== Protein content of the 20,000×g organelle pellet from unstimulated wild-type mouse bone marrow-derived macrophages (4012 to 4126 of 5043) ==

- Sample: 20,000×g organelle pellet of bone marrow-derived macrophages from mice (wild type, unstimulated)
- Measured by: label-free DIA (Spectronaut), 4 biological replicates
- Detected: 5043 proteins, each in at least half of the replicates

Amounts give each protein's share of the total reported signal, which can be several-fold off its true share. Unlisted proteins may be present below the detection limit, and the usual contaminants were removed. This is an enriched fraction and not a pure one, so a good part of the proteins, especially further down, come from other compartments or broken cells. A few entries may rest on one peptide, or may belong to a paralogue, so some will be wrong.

Uck2 (Uridine-cytidine kinase 2): 12 ppm; Parl (Presenilin-associated rhomboid-like protein, mitochondrial): 12 ppm, usual location: mitochondrion and nucleus; Ccdc25 (Coiled-coil domain-containing protein 25): 12 ppm, usual location: cell membrane and endomembrane system; Plgrkt (Plasminogen receptor (KT)): 12 ppm, usual location: cell membrane; Rnmt (mRNA cap guanine-N(7) methyltransferase): 12 ppm, usual location: nucleus; Q91V76 (Ester hydrolase C11orf54 homolog): 12 ppm, usual location: nucleus and cytoplasm; Adam8 (Disintegrin and metalloproteinase domain-containing protein 8): 12 ppm, usual location: membrane; Haus7 (HAUS augmin-like complex subunit 7): 12 ppm, usual location: cytoplasm and cytoskeleton; Ndufa1 (NADH dehydrogenase [ubiquinone] 1 alpha subcomplex subunit 1): 12 ppm, usual location: mitochondrion; Ctbp1 (C-terminal-binding protein 1): 12 ppm, usual location: cytoplasm and nucleus; Dennd5a (DENN domain-containing protein 5A): 12 ppm, usual location: Golgi; Snrpb2 (U2 small nuclear ribonucleoprotein B''): 12 ppm, usual location: nucleus; Cfl2 (Cofilin-2): 12 ppm, usual location: nucleus and cytoplasm; Ctnnbl1 (Beta-catenin-like protein 1): 12 ppm, usual location: nucleus; Mfn2 (Mitofusin-2): 12 ppm, usual location: mitochondrion; Mrpl40 (Large ribosomal subunit protein mL40): 12 ppm, usual location: mitochondrion; Dtd2 (D-aminoacyl-tRNA deacylase 2): 12 ppm, usual location: cytoplasm; Acad8 (Isobutyryl-CoA dehydrogenase, mitochondrial): 12 ppm, usual location: mitochondrion; H2-Eb1 (H-2 class II histocompatibility antigen, E-B beta chain): 12 ppm, usual location: membrane; Rnf214 (RING finger protein 214): 12 ppm; Gfm1 (Elongation factor G, mitochondrial): 12 ppm, usual location: mitochondrion; Sh2b2 (SH2B adapter protein 2): 12 ppm, usual location: cytoplasm and cell membrane; Nf2 (Merlin): 12 ppm, usual location: cell membrane and cell projection.
Prl7c1 (Prolactin-7C1): 12 ppm, usual location: secreted; Naa35 (N-alpha-acetyltransferase 35, NatC auxiliary subunit): 12 ppm, usual location: cytoplasm; Mrps11 (Small ribosomal subunit protein uS11m): 12 ppm, usual location: mitochondrion; Dicer1 (Endoribonuclease Dicer): 12 ppm, usual location: cytoplasm; Yars2 (Tyrosine--tRNA ligase, mitochondrial): 12 ppm, usual location: mitochondrion; Cgnl1 (Cingulin-like protein 1): 12 ppm, usual location: cell junction and tight junction; Ddx56 (Probable ATP-dependent RNA helicase DDX56): 12 ppm, usual location: nucleus and nucleolus; Q3TQI7 (Splicing factor C9orf78 homolog): 12 ppm, usual location: nucleus and chromosome; Cog3 (Conserved oligomeric Golgi complex subunit 3): 12 ppm, usual location: Golgi; Ccl9 (C-C motif chemokine 9): 12 ppm, usual location: secreted; Dhdh (Trans-1,2-dihydrobenzene-1,2-diol dehydrogenase): 12 ppm; Nfkbia (NF-kappa-B inhibitor alpha): 12 ppm, usual location: cytoplasm and nucleus; Dus3l (tRNA-dihydrouridine(47) synthase [NAD(P)(+)]-like): 12 ppm; Urod (Uroporphyrinogen decarboxylase): 12 ppm, usual location: cytoplasm and cytosol; Plekha1 (Pleckstrin homology domain-containing family A member 1): 12 ppm, usual location: cytoplasm and cell membrane; Rb1cc1 (RB1-inducible coiled-coil protein 1): 12 ppm, usual location: nucleus and cytoplasm; Saal1 (Protein SAAL1): 12 ppm, usual location: nucleus; Cnrip1 (CB1 cannabinoid receptor-interacting protein 1): 12 ppm; Usb1 (U6 snRNA phosphodiesterase 1): 12 ppm, usual location: nucleus; Tsfm (Elongation factor Ts, mitochondrial): 12 ppm, usual location: mitochondrion; Retreg3 (Reticulophagy regulator 3): 12 ppm, usual location: endoplasmic reticulum; Trnt1 (CCA tRNA nucleotidyltransferase 1, mitochondrial): 11 ppm, usual location: mitochondrion and cytoplasm; Oasl2 (2'-5'-oligoadenylate synthase-like protein 2): 11 ppm.
Coq9 (Ubiquinone biosynthesis protein COQ9, mitochondrial): 11 ppm, usual location: mitochondrion; P3h1 (Prolyl 3-hydroxylase 1): 11 ppm, usual location: endoplasmic reticulum and secreted; Ldhb (L-lactate dehydrogenase B chain): 11 ppm, usual location: cytoplasm and mitochondrion; Baz1b (Tyrosine-protein kinase BAZ1B): 11 ppm, usual location: nucleus; Traf2 (TNF receptor-associated factor 2): 11 ppm, usual location: cytoplasm; Mff (Mitochondrial fission factor): 11 ppm, usual location: mitochondrion and peroxisome; Slc35b2 (Adenosine 3'-phospho 5'-phosphosulfate transporter 1): 11 ppm, usual location: Golgi; Ubxn7 (UBX domain-containing protein 7): 11 ppm, usual location: nucleus; Usp39 (Ubiquitin carboxyl-terminal hydrolase 39): 11 ppm, usual location: nucleus; Znrf1 (E3 ubiquitin-protein ligase ZNRF1): 11 ppm, usual location: endosome and lysosome; Cav2 (Caveolin-2): 11 ppm, usual location: nucleus and cytoplasm; Dph1 (2-(3-amino-3-carboxypropyl)histidine synthase subunit 1): 11 ppm, usual location: nucleus and cytoplasm; Mefv (Pyrin): 11 ppm, usual location: cytoplasm and cytoskeleton; Pld2 (Phospholipase D2): 11 ppm, usual location: cell membrane; Ap4e1 (AP-4 complex subunit epsilon-1): 11 ppm, usual location: Golgi; Clcn3 (H(+)/Cl(-) exchange transporter 3): 11 ppm, usual location: cytoplasmic vesicle and secretory vesicle membrane; Ubr2 (E3 ubiquitin-protein ligase UBR2): 11 ppm, usual location: nucleus and chromosome; Pnn (Pinin): 11 ppm, usual location: nucleus and cell junction; Agpat5 (1-acyl-sn-glycerol-3-phosphate acyltransferase epsilon): 11 ppm, usual location: endoplasmic reticulum and nucleus; Pus10 (tRNA pseudouridine synthase Pus10): 11 ppm, usual location: nucleus and cytoplasm; Nxf1 (Nuclear RNA export factor 1): 11 ppm, usual location: nucleus and nucleoplasm; Prag1 (Inactive tyrosine-protein kinase PRAG1): 11 ppm, usual location: cytoplasm and nucleus; Cog6 (Conserved oligomeric Golgi complex subunit 6): 11 ppm, usual location: Golgi.
Ebna1bp2 (Probable rRNA-processing protein EBP2): 11 ppm, usual location: nucleus and nucleolus; Mrpl17 (Large ribosomal subunit protein bL17m): 11 ppm, usual location: mitochondrion; Rad21 (Double-strand-break repair protein rad21 homolog): 11 ppm, usual location: nucleus and chromosome; Pccb (Propionyl-CoA carboxylase beta chain, mitochondrial): 11 ppm, usual location: mitochondrion; Tp53rkb (EKC/KEOPS complex subunit Tp53rkb): 11 ppm, usual location: nucleus; Top2b (DNA topoisomerase 2-beta): 11 ppm, usual location: nucleus and nucleolus; Ubr3 (E3 ubiquitin-protein ligase UBR3): 11 ppm, usual location: membrane; Tmem168 (Transmembrane protein 168): 11 ppm, usual location: nucleus; Osbpl1a (Oxysterol-binding protein-related protein 1): 11 ppm, usual location: late endosome; Prpf6 (Pre-mRNA-processing factor 6): 11 ppm, usual location: nucleus and nucleoplasm; Micu2 (Calcium uptake protein 2, mitochondrial): 11 ppm, usual location: mitochondrion; Snrnp40 (U5 small nuclear ribonucleoprotein 40 kDa protein): 11 ppm, usual location: nucleus; Nme3 (Nucleoside diphosphate kinase 3): 11 ppm, usual location: mitochondrion and cytoplasm; Chtop (Chromatin target of PRMT1 protein): 11 ppm, usual location: nucleus and nucleolus; Fpr2 (Formyl peptide receptor 2): 11 ppm, usual location: cell membrane; Samtor (S-adenosylmethionine sensor upstream of mTORC1): 11 ppm; Acox1 (Peroxisomal acyl-coenzyme A oxidase 1): 11 ppm, usual location: peroxisome; Pdcd2 (Programmed cell death protein 2): 11 ppm, usual location: nucleus; Eif4e2 (Eukaryotic translation initiation factor 4E type 2): 11 ppm, usual location: cytoplasm and p-body; Ndufab1 (Acyl carrier protein, mitochondrial): 11 ppm, usual location: mitochondrion; Cstf3 (Cleavage stimulation factor subunit 3): 11 ppm, usual location: nucleus; Ctsh (Pro-cathepsin H): 11 ppm, usual location: lysosome; Bles03 (UPF0696 protein C11orf68 homolog): 11 ppm.
Rassf5 (Ras association domain-containing protein 5): 11 ppm, usual location: cytoplasm and cytoskeleton; Gcsh (Glycine cleavage system H protein, mitochondrial): 11 ppm, usual location: mitochondrion; Trio (Triple functional domain protein): 11 ppm, usual location: cytoplasm and cell projection; Ngly1 (Peptide-N(4)-(N-acetyl-beta-glucosaminyl)asparagine amidase): 11 ppm, usual location: cytoplasm; Cpsf1 (Cleavage and polyadenylation specificity factor subunit 1): 11 ppm, usual location: nucleus and nucleoplasm; Dapk1 (Death-associated protein kinase 1): 11 ppm; Csf2rb (Cytokine receptor common subunit beta): 11 ppm, usual location: membrane; Src (Proto-oncogene tyrosine-protein kinase Src): 11 ppm, usual location: cell membrane and mitochondrion; Mrpl10 (Large ribosomal subunit protein uL10m): 11 ppm, usual location: mitochondrion; Iscu (Iron-sulfur cluster assembly enzyme ISCU): 11 ppm, usual location: mitochondrion; Hikeshi (Protein Hikeshi): 11 ppm, usual location: cytoplasm and cytosol; Rab29 (Ras-related protein Rab-7L1): 11 ppm, usual location: cell membrane and cytoplasm; Ferry3 (FERRY endosomal RAB5 effector complex subunit 3): 11 ppm, usual location: cytoplasm and early endosome; Ppp1r13l (RelA-associated inhibitor): 11 ppm, usual location: cytoplasm and nucleus; Map3k7 (Mitogen-activated protein kinase kinase kinase 7): 11 ppm, usual location: cytoplasm and cell membrane; Prkd2 (Serine/threonine-protein kinase D2): 11 ppm, usual location: cytoplasm and cell membrane; Pwp2 (Periodic tryptophan protein 2 homolog): 11 ppm, usual location: nucleus and nucleolus; Aldh1b1 (Aldehyde dehydrogenase X, mitochondrial): 11 ppm, usual location: mitochondrion; App (Amyloid-beta precursor protein): 11 ppm, usual location: cell membrane and membrane; Fermt1/Fermt2 (Fermitin family homolog 1): 11 ppm, usual location: cytoplasm and cytoskeleton; Ppp1r11 (E3 ubiquitin-protein ligase PPP1R11): 11 ppm; Pex19 (Peroxisomal biogenesis factor 19): 11 ppm, usual location: cytoplasm and peroxisome; Gss (Glutathione synthetase): 11 ppm.